Putative dipeptidyl aminopeptidase C2E11.08 (SPAC2E11.08) in Schizosaccharomyces pombe

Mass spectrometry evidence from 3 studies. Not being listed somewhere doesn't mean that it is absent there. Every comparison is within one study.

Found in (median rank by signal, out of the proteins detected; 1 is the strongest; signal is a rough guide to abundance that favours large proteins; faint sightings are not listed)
cultured cells	rank 2000 of 3600 (1 study)

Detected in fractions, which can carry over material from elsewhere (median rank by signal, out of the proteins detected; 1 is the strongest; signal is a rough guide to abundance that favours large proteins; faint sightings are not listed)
cultured cells, culture medium	rank 750 of 2800 (1 study)

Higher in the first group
Schizosaccharomyces pombe whole-cell lysates | phosphate-free medium for 4 h vs before starvation | 1.4×
Schizosaccharomyces pombe whole-cell lysates | phosphate-free medium for 8 h vs before starvation | 1.9×
Schizosaccharomyces pombe whole-cell lysates | phosphate-free medium for 12 h vs before starvation | 2.3×
Schizosaccharomyces pombe whole-cell lysates | phosphate-free medium for 24 h vs before starvation | 3.1×